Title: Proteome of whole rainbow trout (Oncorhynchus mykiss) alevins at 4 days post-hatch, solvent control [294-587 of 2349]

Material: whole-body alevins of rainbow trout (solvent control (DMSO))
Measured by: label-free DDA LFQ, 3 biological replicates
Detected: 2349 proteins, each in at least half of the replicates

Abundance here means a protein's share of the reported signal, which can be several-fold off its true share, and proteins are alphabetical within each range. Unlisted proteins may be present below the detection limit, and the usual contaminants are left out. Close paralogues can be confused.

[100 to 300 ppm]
carbonic anhydrase 1 (NP_001117692.1)
heat shock 90kDa protein 1 beta isoform a (NP_001117703.1)
phosphoenolpyruvate carboxykinase (NP_001117747.1)
type II keratin E3 (NP_001123458.1)
far upstream element-binding protein 2-like (XP_021412190.1)
collagen alpha-1(IX) chain-like (XP_021412749.1)
prohibitin-like (XP_021413342.1)
lamin-A-like (XP_021415080.1)
ATP synthase subunit d, mitochondrial-like (XP_021415097.1)
ADP/ATP translocase 2-like (XP_021416815.1)
high choriolytic enzyme 1-like isoform X2 (XP_021417912.1)
myosin regulatory light polypeptide 9 (XP_021418624.1)
myosin-11-like isoform X3 (XP_021423477.1)
copine-3-like isoform X2 (XP_021424038.1)
14-3-3 protein beta/alpha-1-like (XP_021424047.1)
60S ribosomal protein L22 (XP_021425142.1)
myosin-binding protein H-like (XP_021425692.1)
tropomyosin alpha-3 chain isoform X4 (XP_021427886.1)
type-4 ice-structuring protein (XP_021427891.1)
anterior gradient protein 2 homolog (XP_021428047.1)
60S ribosomal protein L13a (XP_021430428.1)
myosin heavy chain, fast skeletal muscle-like (XP_021431248.1)
NHP2-like protein 1 (XP_021431888.1)
cathepsin D-like (XP_021432444.1)
nucleosome assembly protein 1-like 1 isoform X2 (XP_021432499.1)
staphylococcal nuclease domain-containing protein 1-like isoform X2 (XP_021432613.1)
decorin-like (XP_021432622.1)
gamma-crystallin M3-like (XP_021435339.1)
eukaryotic translation initiation factor 3 subunit A-like isoform X6 (XP_021435875.1)
tubulin beta chain-like (XP_021436538.1)
parvalbumin-2-like (XP_021436935.1)
60S ribosomal protein L38 (XP_021436974.1)
neuroblast differentiation-associated protein AHNAK-like (XP_021438926.1)
stress-70 protein, mitochondrial-like (XP_021439262.1)
heterogeneous nuclear ribonucleoprotein A0-like (XP_021439269.1)
heterogeneous nuclear ribonucleoprotein A/B-like isoform X2 (XP_021439297.1)
fibroblast growth factor-binding protein 2-like (XP_021439832.1)
bifunctional glutamate/proline--tRNA ligase-like isoform X2 (XP_021440027.1)
heterogeneous nuclear ribonucleoprotein M-like isoform X1 (XP_021440029.1)
polyadenylate-binding protein 4-like (XP_021440308.1)
40S ribosomal protein S17-like (XP_021442523.1)
14-3-3E1 protein isoform X1 (XP_021442568.1)
alpha-2-macroglobulin-like isoform X2 (XP_021442708.1)
60S ribosomal protein L35a (XP_021442926.1)
serine/threonine-protein phosphatase 2A 65 kDa regulatory subunit A beta isoform-like (XP_021442984.1)
collagen alpha-2(VI) chain-like (XP_021444369.1)
collagen alpha-1(VI) chain-like isoform X1 (XP_021447676.1)
translationally-controlled tumor protein homolog (XP_021449983.1)
annexin A5-like (XP_021450040.1)
collagen alpha-1(IX) chain-like (XP_021450366.1)
plectin-like (XP_021450423.1)
collagen alpha-3(VI) chain-like isoform X2 (XP_021452588.1)
60 kDa heat shock protein, mitochondrial (XP_021453077.1)
40S ribosomal protein S27-like (XP_021454014.1)
ADP-ribosylation factor 4-like (XP_021454643.1)
elongation factor 1-delta isoform X4 (XP_021455264.1)
phosphoglucomutase-1-like (XP_021455354.1)
myristoylated alanine-rich C-kinase substrate-like (XP_021455946.1)
vigilin (XP_021457136.1)
guanidinoacetate N-methyltransferase (XP_021459228.1)
plasminogen activator inhibitor 1 RNA-binding protein-like isoform X2 (XP_021460041.1)
ceruloplasmin-like (XP_021460419.1)
lamin-B2 (XP_021460427.1)
60S ribosomal protein L36-like (XP_021460429.1)
fructose-1,6-bisphosphatase isozyme 2-like (XP_021460754.1)
polyadenylate-binding protein 1 (XP_021460771.1)
14-3-3 protein beta/alpha-A-like (XP_021460776.1)
annexin A1-like (XP_021461149.1)
transaldolase-like (XP_021463596.1)
troponin I, fast skeletal muscle-like, partial (XP_021463870.1)
tubulin alpha chain-like (XP_021464066.1)
40S ribosomal protein S23 (XP_021464863.1)
40S ribosomal protein S10-like (XP_021464878.1)
dolichyl-diphosphooligosaccharide--protein glycosyltransferase subunit 1-like (XP_021465265.1)
core histone macro-H2A.2-like (XP_021465511.1)
keratin, type I cytoskeletal 18-like (XP_021466271.1)
filamin-B (XP_021466487.1)
60S ribosomal protein L31-like (XP_021466687.1)
collagen alpha-1(XII) chain-like (XP_021467328.1)
40S ribosomal protein S15-like (XP_021468627.1)
tubulin beta-2A chain-like isoform X1 (XP_021469157.1)
26S proteasome non-ATPase regulatory subunit 1 isoform X3 (XP_021469929.1)
fibrinogen beta chain (XP_021470204.1)
malate dehydrogenase, cytoplasmic-like (XP_021470842.1)
collagen alpha-3(IX) chain-like (XP_021471269.1)
citrate synthase, mitochondrial (XP_021472220.1)
40S ribosomal protein S26 (XP_021472476.1)
gamma-crystallin N-B-like (XP_021475847.1)
60S ribosomal protein L21 (XP_021475961.1)
60S ribosomal protein L35 (XP_021476897.1)
glycine-rich RNA-binding protein GRP1A-like (XP_021477817.1)
elongation factor 2-like (XP_021477944.1)
desmin-like (XP_021478310.1)
sarcoplasmic/endoplasmic reticulum calcium ATPase 1 (XP_021480054.1)
ferritin, middle subunit-like (XP_021480101.1)
insulin-like growth factor 2 mRNA-binding protein 1 isoform X3 (XP_021480365.1)
synaptic vesicle membrane protein VAT-1 homolog (XP_021480463.1)
peptidyl-prolyl cis-trans isomerase FKBP10-like (XP_021480490.1)
heat shock cognate 71 kDa protein-like (XP_021480498.1)
IgGFc-binding protein-like (XP_021481349.1)
rRNA 2-O-methyltransferase fibrillarin-like (XP_021481494.1)

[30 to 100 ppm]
Cytochrome c oxidase subunit 2 (mt-co2)
embryonic alpha-type globin (NP_001117658.1)
carbonic anhydrase II (NP_001117693.1)
vitelline envelope protein gamma precursor (NP_001117746.1)
peroxiredoxin (NP_001117749.1)
nucleoside diphosphate kinase (NP_001117775.1)
apolipoprotein E precursor (NP_001117818.1)
complement component C9 precursor (NP_001117898.1)
calreticulin (NP_001117950.1)
calpain 2 catalytic subunit (NP_001117963.1)
cathepsin D precursor (NP_001118183.1)
reticulon 4 (NP_001118222.1)
Glutathione S-transferase A (NP_001154031.1)
Beta-galactoside-binding lectin (NP_001154134.1)
epididymal secretory protein E1 precursor (NP_001154148.1)
fatty acid-binding protein, brain (NP_001268271.1)
High mobility group-T protein (P07746)
Vimentin (vim)
aspartate aminotransferase, cytoplasmic-like (XP_021412386.1)
puromycin-sensitive aminopeptidase-like (XP_021412767.1)
importin subunit beta-1 isoform X2 (XP_021413298.1)
hemoglobin subunit beta-1-like (XP_021413546.1)
60S ribosomal protein L3-like (XP_021414379.1)
periplakin (XP_021414718.1)
collagen alpha-2(XI) chain-like (XP_021415190.1)
PDZ and LIM domain protein 7-like (XP_021415379.1)
tubulin beta-4B chain-like (XP_021416727.1)
atlastin-3-like isoform X2 (XP_021416832.1)
calnexin-like (XP_021417045.1)
alcohol dehydrogenase class-3 (XP_021417061.1)
glutathione S-transferase P-like (XP_021417129.1)
transforming growth factor-beta-induced protein ig-h3-like (XP_021417482.1)
annexin A6-like (XP_021417486.1)
splicing factor, proline- and glutamine-rich-like isoform X1 (XP_021417622.1)
protein disulfide-isomerase A4-like (XP_021418012.1)
poly(U)-binding-splicing factor PUF60-like isoform X5 (XP_021418553.1)
myomesin-1-like isoform X5 (XP_021418630.1)
phosphate carrier protein, mitochondrial-like isoform X1 (XP_021419100.1)
leucine-rich repeat protein soc-2 homolog (XP_021419678.1)
lumican-like (XP_021419683.1)
cofilin-2-like (XP_021420257.1)
eukaryotic translation initiation factor 3 subunit L-like (XP_021421241.1)
ATP-dependent 6-phosphofructokinase, muscle type-like (XP_021421451.1)
proliferation-associated protein 2G4-like (XP_021421565.1)
AMP deaminase 1-like isoform X2 (XP_021422095.1)
rho-related GTP-binding protein RhoA-B-like (XP_021422202.1)
poly(rC)-binding protein 2-like isoform X2 (XP_021422285.1)
cellular nucleic acid-binding protein-like (XP_021422391.1)
glutathione S-transferase Mu 3-like (XP_021422703.1)
natterin-like protein (XP_021422815.1)
40S ribosomal protein S21-like (XP_021422835.1)
peptidyl-prolyl cis-trans isomerase FKBP1A-like (XP_021422918.1)
protein disulfide-isomerase-like (XP_021423726.1)
ribosome-binding protein 1 isoform X1 (XP_021423984.1)
WD repeat-containing protein 1-like (XP_021424313.1)
nucleolar protein 56 (XP_021424341.1)
plasticin-like (XP_021424710.1)
coactosin-like protein (XP_021425068.1)
obg-like ATPase 1 (XP_021426838.1)
kelch-like protein 41b (XP_021426890.1)
cytosolic non-specific dipeptidase-like isoform X2 (XP_021427832.1)
chromobox protein homolog 3-like isoform X1 (XP_021428206.1)
proteasome subunit alpha type-2 (XP_021428377.1)
eukaryotic translation initiation factor 3 subunit I (XP_021428448.1)
acidic leucine-rich nuclear phosphoprotein 32 family member B-like isoform X2 (XP_021429087.1)
cytoplasmic dynein 1 heavy chain 1 (XP_021430686.1)
eukaryotic translation initiation factor 3 subunit C (XP_021431108.1)
26S protease regulatory subunit 8 isoform X2 (XP_021431122.1)
aconitate hydratase, mitochondrial-like (XP_021431666.1)
prosaposin-like (XP_021432310.1)
26S protease regulatory subunit 7 (XP_021432525.1)
ATP synthase subunit gamma, mitochondrial-like isoform X2 (XP_021432981.1)
thioredoxin (XP_021433543.1)
gamma-crystallin M2-like (XP_021435109.1)
titin-like isoform X2 (XP_021435274.1)
gamma-crystallin M3-like (XP_021435337.1)
10 kDa heat shock protein, mitochondrial-like (XP_021435363.1)
LIM domain-binding protein 3-like isoform X3 (XP_021436044.1)
40S ribosomal protein S24 isoform X5 (XP_021436456.1)
vinculin-like (XP_021437135.1)
transgelin-like (XP_021437806.1)
aldehyde dehydrogenase, mitochondrial-like (XP_021438009.1)
galectin-9B-like isoform X2 (XP_021438544.1)
60S ribosomal protein L26 (XP_021439037.1)
heterogeneous nuclear ribonucleoprotein H-like (XP_021439069.1)
kinectin isoform X3 (XP_021440559.1)
proteasome subunit alpha type-6-like isoform X1 (XP_021440814.1)
trifunctional enzyme subunit alpha, mitochondrial (XP_021440973.1)
60S acidic ribosomal protein P2-like (XP_021442121.1)
periostin-like (XP_021443470.1)
cold-inducible RNA-binding protein B-like isoform X3 (XP_021444542.1)
calsequestrin-1-like (XP_021444714.1)
annexin A13-like (XP_021445713.1)
far upstream element-binding protein 1 (XP_021445800.1)
glycine amidinotransferase, mitochondrial (XP_021446079.1)
peptidyl-prolyl cis-trans isomerase A-like (XP_021446160.1)
dihydropyrimidinase-related protein 2-like (XP_021446724.1)
nucleophosmin-like (XP_021446811.1)
apolipoprotein A-I-like (XP_021447240.1)
apolipoprotein C-I-like (XP_021447265.1)
collagen alpha-3(VI) chain-like, partial (XP_021447775.1)
cytosolic non-specific dipeptidase-like (XP_021448172.1)
26S protease regulatory subunit 6B isoform X1 (XP_021450479.1)
heterogeneous nuclear ribonucleoprotein R-like (XP_021450691.1)
nucleolar protein 58 (XP_021451075.1)
desmin-like (XP_021451110.1)
sodium/potassium-transporting ATPase subunit alpha-3-like (XP_021451346.1)
fascin-like (XP_021451591.1)
gamma-crystallin M3-like isoform X1 (XP_021453101.1)
ATP synthase subunit O, mitochondrial-like (XP_021453440.1)
aspartate aminotransferase, mitochondrial-like (XP_021453624.1)
ATP-dependent RNA helicase DDX3Y-like isoform X2 (XP_021453644.1)
proteasome subunit alpha type-1 (XP_021454414.1)
multifunctional protein ADE2-like isoform X2 (XP_021455118.1)
peptidyl-prolyl cis-trans isomerase FKBP4-like (XP_021455217.1)
prohibitin-2-like (XP_021455434.1)
major vault protein isoform X3 (XP_021455488.1)
peptidyl-prolyl cis-trans isomerase FKBP3 isoform X1 (XP_021456570.1)
40S ribosomal protein S29-like (XP_021456583.1)
40S ribosomal protein S17 isoform X2 (XP_021456584.1)
26S protease regulatory subunit 4-like (XP_021456691.1)
serine/arginine-rich splicing factor 5-like (XP_021456718.1)
trifunctional enzyme subunit beta, mitochondrial (XP_021456825.1)
tropomyosin beta chain isoform X1 (XP_021457286.1)
alpha-aminoadipic semialdehyde dehydrogenase (XP_021457353.1)
lamin-B1 (XP_021457357.1)
transcription factor BTF3 (XP_021457665.1)
voltage-dependent anion-selective channel protein 2-like (XP_021458558.1)
fructose-1,6-bisphosphatase 1 (XP_021458681.1)
profilin-2-like isoform X1 (XP_021458942.1)
cold-inducible RNA-binding protein B-like isoform X2 (XP_021459419.1)
proteasome subunit beta type-5-like (XP_021459928.1)
proteasome subunit alpha type-7-like (XP_021460155.1)
4-trimethylaminobutyraldehyde dehydrogenase (XP_021460229.1)
talin-1-like (XP_021460583.1)
heterogeneous nuclear ribonucleoprotein K isoform X1 (XP_021461104.1)
eIF-2-alpha kinase activator GCN1 (XP_021461400.1)
dynein light chain 1, cytoplasmic (XP_021461925.1)
voltage-dependent anion-selective channel protein 2-like (XP_021461927.1)
2-oxoglutarate dehydrogenase, mitochondrial isoform X3 (XP_021462397.1)
26S protease regulatory subunit 6A-B isoform X1 (XP_021462673.1)
pyruvate kinase PKM-like isoform X3 (XP_021462925.1)
proteasome subunit alpha type-4-like isoform X1 (XP_021463601.1)
26S proteasome non-ATPase regulatory subunit 13-like (XP_021463718.1)
importin-5 (XP_021464046.1)
fibronectin (XP_021464059.1)
bifunctional purine biosynthesis protein PURH-like (XP_021464063.1)
gamma-crystallin M3-like (XP_021464111.1)
hemopexin (XP_021464322.1)
cathepsin K isoform X2 (XP_021464347.1)
matrilin-4-like isoform X4 (XP_021464784.1)
guanine nucleotide-binding protein G(I)/G(S)/G(T) subunit beta-1-like (XP_021464994.1)
heterochromatin protein 1-binding protein 3-like isoform X5 (XP_021465391.1)
proteasome subunit alpha type-5 (XP_021465486.1)
F-actin-capping protein subunit beta isoform X2 (XP_021465545.1)
tubulin alpha-1C chain-like (XP_021465775.1)
protein disulfide-isomerase A6-like (XP_021467192.1)
14-3-3 protein zeta-like (XP_021467292.1)
glial fibrillary acidic protein-like isoform X2 (XP_021467824.1)
26S protease regulatory subunit 10B (XP_021467992.1)
heterogeneous nuclear ribonucleoprotein U-like (XP_021468100.1)
ubiquitin-like protein FUBI (XP_021468126.1)
muscle-related coiled-coil protein-like (XP_021468310.1)
gelsolin-like (XP_021468596.1)
40S ribosomal protein S28 (XP_021468624.1)
putative 60S ribosomal protein L37a (XP_021469841.1)
60S ribosomal protein L32 isoform X1 (XP_021470046.1)
fibrinogen alpha chain-like (XP_021470203.1)
alpha-actinin-2-like (XP_021470480.1)
nuclease-sensitive element-binding protein 1-like isoform X2 (XP_021471493.1)
WAP four-disulfide core domain protein 3-like isoform X1 (XP_021471611.1)
ATP synthase F(0) complex subunit B1, mitochondrial-like (XP_021472632.1)
heat shock 70 kDa protein 4-like (XP_021473142.1)
stress-induced-phosphoprotein 1-like (XP_021474302.1)
V-type proton ATPase catalytic subunit A-like isoform X2 (XP_021474436.1)
protein unc-45 homolog B-like (XP_021475628.1)
eukaryotic translation initiation factor 2 subunit 3 (XP_021476016.1)
60S ribosomal protein L6-like (XP_021477487.1)
3-ketoacyl-CoA thiolase, mitochondrial-like (XP_021477489.1)
putative aminopeptidase W07G4.4 isoform X1 (XP_021477515.1)
ATP synthase subunit alpha, mitochondrial-like (XP_021477738.1)
myosin heavy chain, fast skeletal muscle-like (XP_021477888.1)
ubiquitin-conjugating enzyme E2 L3-like isoform X2 (XP_021477896.1)
glycine--tRNA ligase (XP_021477960.1)
60S ribosomal protein L7-like (XP_021477966.1)
moesin isoform X1 (XP_021478894.1)
protein arginine N-methyltransferase 1 isoform X2 (XP_021480041.1)
26S proteasome non-ATPase regulatory subunit 3-like (XP_021480319.1)
60S ribosomal protein L19-like (XP_021480453.1)
interleukin enhancer-binding factor 3 homolog (XP_021480688.1)
hsc70-interacting protein-like (XP_021480827.1)
hemoglobin subunit beta-like (XP_021480943.1)
eukaryotic translation initiation factor 3 subunit D-like (XP_021481175.1)